## Atp5b, ATP synthase, H+ transporting, mitochondrial F1 complex, beta polypeptide in Rattus norvegicus

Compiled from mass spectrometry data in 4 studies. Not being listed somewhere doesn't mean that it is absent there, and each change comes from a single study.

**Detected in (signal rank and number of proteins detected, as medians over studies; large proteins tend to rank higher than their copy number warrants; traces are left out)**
left ventricle | #1 of 5400 (1 study)
right ventricle | #3 of 5300 (1 study)
right atrium | #6 of 5700 (1 study)
left atrium | #6 of 5600 (1 study)
R28 cells | #48 of 4200 (1 study)
periodontal ligament | #85 of 600 (1 study)

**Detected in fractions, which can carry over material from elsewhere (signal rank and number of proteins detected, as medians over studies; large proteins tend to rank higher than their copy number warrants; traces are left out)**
L6 myoblasts, membranes | #250 of 6200 (1 study)

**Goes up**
7-day myotubes vs undifferentiated myoblasts — membrane-enriched fraction of rat L6 myoblast cell line differentiated into myotubes — 1.3-fold (n=3)

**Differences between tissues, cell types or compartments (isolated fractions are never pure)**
left atrium vs left ventricle — heart tissue of rats — 1.5-fold lower (n=3)
right atrium vs right ventricle — heart tissue of rats — 1.6-fold lower (n=3)